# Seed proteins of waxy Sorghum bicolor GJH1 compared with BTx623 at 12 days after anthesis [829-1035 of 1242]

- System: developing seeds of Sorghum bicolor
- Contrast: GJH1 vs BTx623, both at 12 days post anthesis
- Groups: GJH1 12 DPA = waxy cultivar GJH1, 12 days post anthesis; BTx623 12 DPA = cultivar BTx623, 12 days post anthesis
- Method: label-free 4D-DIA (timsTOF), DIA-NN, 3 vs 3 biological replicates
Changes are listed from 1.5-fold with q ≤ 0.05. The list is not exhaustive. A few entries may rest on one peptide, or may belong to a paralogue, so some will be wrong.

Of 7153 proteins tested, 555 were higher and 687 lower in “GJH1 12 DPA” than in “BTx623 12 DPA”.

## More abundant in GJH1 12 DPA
- SORBI_3003G116600, t-SNARE coiled-coil homology domain-containing protein: 1.7×, 3/3 agree, q=0.005
- MED10, Mediator of RNA polymerase II transcription subunit 10: 1.7×, 3/3 agree, q=0.02
- SORBI_3006G161400, STI1 domain-containing protein: 1.7×, 3/3 agree, q=0.002
- SORBI_3009G025400, Uncharacterized protein: 1.7×, 3/3 agree, q=0.02
- SORBI_3010G118900, FAS1 domain-containing protein: 1.7×, 3/3 agree, q=0.0009
- SORBI_3003G297400, 3-hydroxyisobutyryl-CoA hydrolase: 1.7×, 3/3 agree, q=0.005
- SORBI_3006G277300, R3H domain-containing protein: 1.7×, 3/3 agree, q=0.009
- SORBI_3010G179700, 3-hydroxyisobutyryl-CoA hydrolase: 1.7×, 3/3 agree, q=0.005
- SORBI_3010G109300, acylphosphatase: 1.7×, 3/3 agree, q=0.005
- SORBI_3006G112600, indole-3-glycerol-phosphate synthase: 1.7×, 3/3 agree, q=0.003
- SORBI_3001G179800, Uncharacterized protein: 1.7×, 3/3 agree, q=0.002
- SORBI_3003G312400, Dymeclin: 1.7×, 3/3 agree, q=0.03
- SORBI_3003G259200, Phosphoribulokinase/uridine kinase domain-containing protein: 1.7×, 3/3 agree, q=0.02
- SORBI_3002G215700, aldehyde dehydrogenase (NAD(+)): 1.7×, 3/3 agree, q=0.002
- SORBI_3002G315800, Peptidase C1A papain C-terminal domain-containing protein: 1.7×, 3/3 agree, q=0.002
- SORBI_3005G040900, RING-type E3 ubiquitin transferase: 1.7×, 3/3 agree, q=0.01
- SORBI_3001G403600, DUF538 family protein: 1.7×, 3/3 agree, q=0.01
- SORBI_3004G260800, Uncharacterized protein: 1.7×, 3/3 agree, q=0.04
- SORBI_3003G381700, Protein root UVB sensitive 6: 1.7×, 3/3 agree, q=0.01
- SORBI_3007G006900, U1-type domain-containing protein: 1.7×, 3/3 agree, q=0.02
- SORBI_3009G052200, Dihydrolipoyl dehydrogenase: 1.7×, 3/3 agree, q=0.002
- SORBI_3009G137500, glutathione transferase: 1.7×, 3/3 agree, q=0.04
- SORBI_3006G164000, Uncharacterized protein: 1.7×, 3/3 agree, q=0.006
- SORBI_3007G032500, Uncharacterized protein: 1.7×, 3/3 agree, q=0.01
- SORBI_3001G408800, AB hydrolase-1 domain-containing protein: 1.7×, 3/3 agree, q=0.02
- SORBI_3002G228200, Alpha/beta hydrolase fold-3 domain-containing protein: 1.7×, 3/3 agree, q=0.004
- SORBI_3004G020100, Uncharacterized protein: 1.7×, 3/3 agree, q=0.003
- SORBI_3004G144400, Riboflavin biosynthesis protein PYRR, chloroplastic: 1.7×, 3/3 agree, q=0.02
- SORBI_3003G100000, Beta-glucosidase: 1.7×, 3/3 agree, q=0.003
- SORBI_3001G071800, Glucose-6-phosphate isomerase: 1.7×, 3/3 agree, q=0.02
- SORBI_3003G439800, Uncharacterized protein: 1.6×, 3/3 agree, q=0.01
- SORBI_3004G092900, Aminopeptidase: 1.6×, 3/3 agree, q=0.003
- SORBI_3004G176700, ACT domain-containing protein ACR: 1.6×, 3/3 agree, q=0.005
- SORBI_3002G286700, LysM domain-containing protein: 1.6×, 3/3 agree, q=0.04
- SORBI_3001G478800, GPI inositol-deacylase: 1.6×, 3/3 agree, q=0.009
- SORBI_3002G300800, Uncharacterized protein: 1.6×, 3/3 agree, q=0.01
- SORBI_3010G014100, J domain-containing protein: 1.6×, 3/3 agree, q=0.01
- SORBI_3001G472000, Amine oxidase domain-containing protein: 1.6×, 3/3 agree, q=0.02
- SORBI_3005G142800, Exportin-1/Importin-beta-like domain-containing protein: 1.6×, 3/3 agree, q=0.03
- SORBI_3002G270700, RHOMBOID-like protein: 1.6×, 3/3 agree, q=0.002
- SORBI_3004G069000, Uncharacterized protein: 1.6×, 3/3 agree, q=0.03
- SORBI_3001G313500, THH1/TOM1/TOM3 domain-containing protein: 1.6×, 3/3 agree, q=0.007
- SORBI_3001G290600, Pyruvate kinase: 1.6×, 3/3 agree, q=0.003
- SORBI_3004G082700, Pentacotripeptide-repeat region of PRORP domain-containing protein: 1.6×, 3/3 agree, q=0.03
- SORBI_3003G439100, Mitochondrial carrier protein: 1.6×, 3/3 agree, q=0.008
- SORBI_3006G024500, CBS domain-containing protein: 1.6×, 3/3 agree, q=0.004
- SORBI_3006G169800, Uncharacterized protein: 1.6×, 3/3 agree, q=0.05
- SORBI_3002G393500, Uncharacterized protein: 1.6×, 3/3 agree, q=0.02
- SORBI_3009G231400, J domain-containing protein: 1.6×, 3/3 agree, q=0.01
- SORBI_3010G169300, T-complex protein 1 subunit epsilon: 1.6×, 3/3 agree, q=0.003
- SORBI_3003G332000, Protein RETICULATA-RELATED 3, chloroplastic: 1.6×, 3/3 agree, q=0.001
- SORBI_3001G209300, Secretory protein: 1.6×, 3/3 agree, q=0.02
- SORBI_3010G011200, RuBisCO large subunit-binding protein subunit beta, chloroplastic: 1.6×, 3/3 agree, q=0.001
- SORBI_3007G140200, Lipocalin/cytosolic fatty-acid binding domain-containing protein: 1.6×, 3/3 agree, q=0.002
- SORBI_3010G101300, Pyruvate dehydrogenase E1 component subunit alpha: 1.6×, 3/3 agree, q=0.03
- SORBI_3003G225800, AAA+ ATPase domain-containing protein: 1.6×, 3/3 agree, q=0.01
- SORBI_3002G316900, Aconitate hydratase: 1.6×, 3/3 agree, q=0.04
- SORBI_3003G100800, Acetyl-CoA C-acetyltransferase: 1.6×, 3/3 agree, q=0.007
- SORBI_3001G464900, Calcium-transporting ATPase: 1.6×, 3/3 agree, q=0.03
- SORBI_3001G230100, acetyl-CoA C-acyltransferase: 1.6×, 3/3 agree, q=0.001
- SORBI_3007G226100, 14-3-3 domain-containing protein: 1.6×, 3/3 agree, q=0.007
- SORBI_3010G185600, Phospholipase D: 1.6×, 3/3 agree, q=0.004
- SORBI_3010G073700, 20 kDa chaperonin, chloroplastic: 1.6×, 3/3 agree, q=0.001
- SORBI_3006G050600, DUF7733 domain-containing protein: 1.6×, 3/3 agree, q=0.04
- SORBI_3004G250300, Peptidase A1 domain-containing protein: 1.6×, 3/3 agree, q=0.003
- SORBI_3006G063900, NAD(P)-binding domain-containing protein: 1.6×, 3/3 agree, q=0.005
- SORBI_3009G159400, UspA domain-containing protein: 1.6×, 3/3 agree, q=0.003
- SORBI_3003G249900, persulfide dioxygenase: 1.6×, 3/3 agree, q=0.002
- SORBI_3008G124400, UspA domain-containing protein: 1.6×, 3/3 agree, q=0.02
- SORBI_3008G189300, E2 ubiquitin-conjugating enzyme: 1.6×, 3/3 agree, q=0.004
- SORBI_3006G010600, Peptidyl-prolyl cis-trans isomerase: 1.6×, 3/3 agree, q=0.01
- SORBI_3007G101500, Glucose-1-phosphate adenylyltransferase: 1.6×, 3/3 agree, q=0.008
- SORBI_3006G005600, Histidine kinase/HSP90-like ATPase domain-containing protein: 1.6×, 3/3 agree, q=0.006
- SORBI_3006G018400, protein-serine/threonine phosphatase: 1.6×, 3/3 agree, q=0.01
- SORBI_3001G472800, Inositol-3-phosphate synthase: 1.6×, 3/3 agree, q=0.03
- SORBI_3003G340700, Succinate dehydrogenase subunit 5, mitochondrial: 1.6×, 3/3 agree, q=0.006
- SORBI_3004G093400, Beta-galactosidase: 1.6×, 3/3 agree, q=0.01
- SORBI_3009G183300, Glycerol-3-phosphate dehydrogenase [NAD(+)]: 1.6×, 3/3 agree, q=0.008
- SORBI_3007G226800, Glutamate/malate translocator: 1.6×, 3/3 agree, q=0.005
- CAD, Probable cinnamyl alcohol dehydrogenase: 1.6×, 3/3 agree, q=0.003
- SORBI_3006G255900, Uncharacterized protein: 1.6×, 3/3 agree, q=0.007
- SORBI_3004G356300, Pentacotripeptide-repeat region of PRORP domain-containing protein: 1.6×, 3/3 agree, q=0.005
- SORBI_3007G022700, COP9 signalosome complex subunit 3: 1.6×, 3/3 agree, q=0.003
- SORBI_3007G106400, HTH cro/C1-type domain-containing protein: 1.6×, 3/3 agree, q=0.01
- SORBI_3004G266400, monodehydroascorbate reductase (NADH): 1.6×, 3/3 agree, q=0.003
- SORBI_3003G098800, Uncharacterized protein: 1.6×, 3/3 agree, q=0.04
- SORBI_3002G403200, Uncharacterized protein: 1.6×, 3/3 agree, q=0.03
- SORBI_3002G151200, Uncharacterized protein: 1.6×, 3/3 agree, q=0.05
- SORBI_3009G232900, Uncharacterized protein: 1.6×, 3/3 agree, q=0.02
- SORBI_3007G076000, Probable cinnamyl alcohol dehydrogenase: 1.6×, 3/3 agree, q=0.01
- SORBI_3005G059600, Uncharacterized protein: 1.6×, 3/3 agree, q=0.03
- SORBI_3003G216700, N-acetyltransferase domain-containing protein: 1.6×, 3/3 agree, q=0.02
- SORBI_3001G284200, CS domain-containing protein: 1.6×, 3/3 agree, q=0.02
- SORBI_3009G111600, DUF538 family protein: 1.6×, 3/3 agree, q=0.02
- SORBI_3006G206600, peptidyl-tRNA hydrolase: 1.6×, 3/3 agree, q=0.03
- SORBI_3009G175800, TF-B3 domain-containing protein: 1.6×, 3/3 agree, q=0.03
- SORBI_3006G281800, Uncharacterized protein: 1.6×, 3/3 agree, q=0.008
- SORBI_3001G166401, Fe2OG dioxygenase domain-containing protein: 1.6×, 3/3 agree, q=0.005
- SORBI_3010G256200, CUE domain-containing protein: 1.5×, 3/3 agree, q=0.02
- SORBI_3009G195100, Mitochondrial import inner membrane translocase subunit TIM50: 1.5×, 3/3 agree, q=0.03
- SORBI_3003G072300, Triosephosphate isomerase, cytosolic: 1.5×, 3/3 agree, q=0.003
- SORBI_3002G403000, Peptidase A1 domain-containing protein: 1.5×, 3/3 agree, q=0.006
- SORBI_3009G181800, Uncharacterized protein: 1.5×, 3/3 agree, q=0.005

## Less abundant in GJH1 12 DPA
- SORBI_3006G004300, Pectinesterase inhibitor domain-containing protein: 1.9×, 3/3 agree, q=0.008
- SORBI_3002G263000, DRBM domain-containing protein: 1.9×, 3/3 agree, q=0.009
- SORBI_3010G277600, Photosystem II stability/assembly factor: 1.9×, 3/3 agree, q=0.002
- SORBI_3003G280900, Malic enzyme: 1.9×, 3/3 agree, q=0.02
- SORBI_3009G187300, Uncharacterized protein: 1.9×, 3/3 agree, q=0.03
- SORBI_3002G299200, Uncharacterized protein: 1.9×, 3/3 agree, q=0.002
- SORBI_3009G060300, Alliinase C-terminal domain-containing protein: 1.9×, 3/3 agree, q=0.001
- SORBI_3002G420800, PH domain-containing protein: 1.9×, 3/3 agree, q=0.001
- SORBI_3006G198800, Bet v I/Major latex protein domain-containing protein: 1.9×, 3/3 agree, q=0.01
- SORBI_3004G319000, Subtilisin-like protease: 1.9×, 3/3 agree, q=0.004
- SORBI_3002G339200, Chlorophyll a-b binding protein, chloroplastic: 1.9×, 3/3 agree, q=0.007
- RS2Z39, Arginine/serine-rich splicing factor RS2Z39: 1.9×, 3/3 agree, q=0.003
- SORBI_3001G295300, peptide-methionine (S)-S-oxide reductase: 1.9×, 3/3 agree, q=0.002
- SORBI_3010G173800, Beta-galactosidase: 1.9×, 2/2 agree, q=0.02
- SORBI_3003G039700, Fe2OG dioxygenase domain-containing protein: 1.9×, 3/3 agree, q=0.003
- SORBI_3010G230000, L-ascorbate oxidase: 1.9×, 3/3 agree, q=0.006
- GSTL1: 1.9×, 3/3 agree, q=0.001
- SORBI_3004G294600, DUF1618 domain-containing protein: 1.9×, 2/2 agree, q=0.01
- SORBI_3009G143100, Cytochrome b6-f complex iron-sulfur subunit, chloroplastic: 1.9×, 3/3 agree, q=0.006
- SORBI_3003G256200, Small ribosomal subunit protein bS20c: 1.9×, 3/3 agree, q=0.04
- SORBI_3008G063100, Thioredoxin domain-containing protein: 1.9×, 3/3 agree, q=0.003
- SORBI_3002G007100, Eukaryotic translation initiation factor 5A: 1.9×, 3/3 agree, q=0.004
- SORBI_3001G122400, 30S ribosomal protein S13, chloroplastic: 1.9×, 3/3 agree, q=0.02
- SORBI_3005G036100, 2-carboxy-D-arabinitol-1-phosphatase: 1.8×, 3/3 agree, q=0.01
- SC31, Arginine/serine-rich splicing factor SC31 transcript I: 1.8×, 3/3 agree, q=0.004
- SORBI_3002G095000, Knottin scorpion toxin-like domain-containing protein: 1.8×, 3/3 agree, q=0.02
- SORBI_3002G341500, PPIase cyclophilin-type domain-containing protein: 1.8×, 3/3 agree, q=0.008
- SORBI_3001G402300, RRM domain-containing protein: 1.8×, 3/3 agree, q=0.005
- SORBI_3005G134100, Rubredoxin-like domain-containing protein: 1.8×, 3/3 agree, q=0.007
- SORBI_3009G130600, GDSL esterase/lipase: 1.8×, 3/3 agree, q=0.03
- SORBI_3005G123200, Uncharacterized protein: 1.8×, 3/3 agree, q=0.008
- SORBI_3003G029200, Lecithin-cholesterol acyltransferase-like 1: 1.8×, 3/3 agree, q=0.03
- SORBI_3008G049200, Abscisic stress ripening: 1.8×, 3/3 agree, q=0.007
- SORBI_3010G072900, thioredoxin-dependent peroxiredoxin: 1.8×, 3/3 agree, q=0.003
- SORBI_3003G356000, Delta-1-pyrroline-5-carboxylate synthase: 1.8×, 3/3 agree, q=0.006
- SORBI_3002G199100, Peptidyl-prolyl cis-trans isomerase: 1.8×, 3/3 agree, q=0.002
- SORBI_3007G166300, malate dehydrogenase (NADP(+)): 1.8×, 3/3 agree, q=0.01
- SORBI_3010G147100, VHS domain-containing protein: 1.8×, 3/3 agree, q=0.03
- SORBI_3003G085900, Galactose mutarotase N-terminal barrel domain-containing protein: 1.8×, 3/3 agree, q=0.005
- SORBI_3001G410100, Mitogen-activated protein kinase: 1.8×, 3/3 agree, q=0.008
- SORBI_3007G041200, Cytochrome P450: 1.8×, 3/3 agree, q=0.004
- SORBI_3004G196400, Small nuclear ribonucleoprotein Sm D1: 1.8×, 3/3 agree, q=0.004
- SORBI_3010G037400, RRM domain-containing protein: 1.8×, 3/3 agree, q=0.007
- SORBI_3004G116100, 50S ribosomal protein L21, chloroplastic: 1.8×, 3/3 agree, q=0.02
- SORBI_3004G235200, ATP synthase delta chain, chloroplastic: 1.8×, 3/3 agree, q=0.004
- SORBI_3003G270500, Farnesyl pyrophosphate synthase: 1.8×, 3/3 agree, q=0.0007
- SORBI_3002G309900, Cupin type-2 domain-containing protein: 1.8×, 3/3 agree, q=0.005
- SORBI_3005G167800, Uncharacterized protein: 1.8×, 3/3 agree, q=0.02
- SORBI_3003G002300, Sugar phosphate transporter domain-containing protein: 1.8×, 3/3 agree, q=0.05
- SORBI_3002G070200, Bifunctional inhibitor/plant lipid transfer protein/seed storage helical domain-containing protein: 1.8×, 3/3 agree, q=0.001
- petA, Cytochrome f: 1.8×, 3/3 agree, q=0.009
- SORBI_3009G216300, Polygalacturonase: 1.8×, 2/2 agree, q=0.04
- SORBI_3002G089600, Knottins-like domain-containing protein: 1.8×, 3/3 agree, q=0.02
- SORBI_3005G005500, Macrophage migration inhibitory factor homolog: 1.8×, 3/3 agree, q=0.002
- SORBI_3008G030600, Non-specific lipid-transfer protein: 1.8×, 3/3 agree, q=0.01
- SORBI_3003G152000, Peroxidase: 1.8×, 3/3 agree, q=0.003
- SORBI_3010G247200, AAA+ ATPase domain-containing protein: 1.8×, 3/3 agree, q=0.03
- SORBI_3005G078500, Bifunctional inhibitor/plant lipid transfer protein/seed storage helical domain-containing protein: 1.8×, 3/3 agree, q=0.01
- SORBI_3005G131900, BHLH domain-containing protein: 1.8×, 3/3 agree, q=0.05
- SORBI_3009G021400, Dirigent protein: 1.8×, 3/3 agree, q=0.003
- SORBI_3004G020300, Uncharacterized protein: 1.8×, 3/3 agree, q=0.04
- SORBI_3002G242000, Photosystem I reaction center subunit V, chloroplastic: 1.8×, 3/3 agree, q=0.01
- SORBI_3003G431700, Ferredoxin--NADP reductase, chloroplastic: 1.8×, 3/3 agree, q=0.003
- SORBI_3009G105800, FHA domain-containing protein: 1.8×, 3/3 agree, q=0.01
- SORBI_3006G119200, Amine oxidase: 1.8×, 3/3 agree, q=0.002
- SORBI_3002G228500, Alpha/beta hydrolase fold-3 domain-containing protein: 1.8×, 3/3 agree, q=0.003
- SORBI_3006G086700, RING-type E3 ubiquitin transferase: 1.8×, 2/2 agree, q=0.009
- SORBI_3002G401800, Thioredoxin reductase: 1.8×, 3/3 agree, q=0.02
- SORBI_3003G303900, 4-coumarate--CoA ligase: 1.8×, 3/3 agree, q=0.001
- SORBI_3008G131200, Uncharacterized protein: 1.8×, 3/3 agree, q=0.001
- SORBI_3008G109700, Fe2OG dioxygenase domain-containing protein: 1.8×, 3/3 agree, q=0.002
- SORBI_3010G189300, Chlorophyll a-b binding protein, chloroplastic: 1.8×, 3/3 agree, q=0.008
- SORBI_3008G021900, Apyrase: 1.8×, 3/3 agree, q=0.006
- SORBI_3001G011800, SAM domain-containing protein: 1.7×, 3/3 agree, q=0.008
- SORBI_3006G034400, Amine oxidase: 1.7×, 3/3 agree, q=0.004
- SORBI_3003G186700, Ubiquitin carboxyl-terminal hydrolase: 1.7×, 3/3 agree, q=0.0009
- RBCS, Ribulose bisphosphate carboxylase small subunit, chloroplastic: 1.7×, 3/3 agree, q=0.005
- SORBI_3005G139300, Amidase domain-containing protein: 1.7×, 3/3 agree, q=0.001
- SORBI_3001G053000, Small multi-drug export protein: 1.7×, 3/3 agree, q=0.02
- SORBI_3010G035400, DUF1995 domain-containing protein: 1.7×, 3/3 agree, q=0.03
- SORBI_3006G239800, glycerol kinase: 1.7×, 3/3 agree, q=0.003
- SORBI_3004G247500, EF-hand domain-containing protein: 1.7×, 3/3 agree, q=0.006
- SORBI_3003G219400, RRM domain-containing protein: 1.7×, 3/3 agree, q=0.006
- SORBI_3004G064000, aldehyde oxygenase (deformylating): 1.7×, 3/3 agree, q=0.02
- SORBI_3003G359100, Sedoheptulose-1,7-bisphosphatase, chloroplastic: 1.7×, 3/3 agree, q=0.0009
- SORBI_3001G519800, Glyceraldehyde-3-phosphate dehydrogenase: 1.7×, 3/3 agree, q=0.003
- SORBI_3004G096500, K Homology domain-containing protein: 1.7×, 3/3 agree, q=0.03
- SORBI_3004G114800, Protein THYLAKOID RHODANESE-LIKE, chloroplastic: 1.7×, 3/3 agree, q=0.02
- SORBI_3003G197200, Fe2OG dioxygenase domain-containing protein: 1.7×, 3/3 agree, q=0.02
- SORBI_3002G303700, Purple acid phosphatase: 1.7×, 3/3 agree, q=0.02
- ycf4, Photosystem I assembly protein Ycf4: 1.7×, 3/3 agree, q=0.05
- SORBI_3008G193300, Sucrose transport protein SUT2: 1.7×, 3/3 agree, q=0.01
- SORBI_3001G172800, RRM domain-containing protein: 1.7×, 3/3 agree, q=0.003
- SORBI_3004G193400, Photosystem II 5 kDa protein, chloroplastic: 1.7×, 3/3 agree, q=0.01
- SORBI_3006G009000, VWFA domain-containing protein: 1.7×, 3/3 agree, q=0.005
- rbcL, Ribulose bisphosphate carboxylase large chain: 1.7×, 3/3 agree, q=0.004
- SORBI_3010G109500, Cyanobacterial aminoacyl-tRNA synthetase CAAD domain-containing protein: 1.7×, 3/3 agree, q=0.01
- SORBI_3003G382000, Prokaryotic-type class I peptide chain release factors domain-containing protein: 1.7×, 3/3 agree, q=0.01
- SORBI_3003G074700, Uncharacterized protein: 1.7×, 3/3 agree, q=0.01
- SORBI_3003G223100, Pectate lyase superfamily protein domain-containing protein: 1.7×, 3/3 agree, q=0.01
- SORBI_3009G237000, PDZ domain-containing protein: 1.7×, 3/3 agree, q=0.009
- SORBI_3007G011600, K Homology domain-containing protein: 1.7×, 3/3 agree, q=0.002
- SORBI_3001G230500, Splicing factor 3B subunit 4: 1.7×, 3/3 agree, q=0.02
- SORBI_3007G176800, Acyl carrier protein: 1.7×, 3/3 agree, q=0.01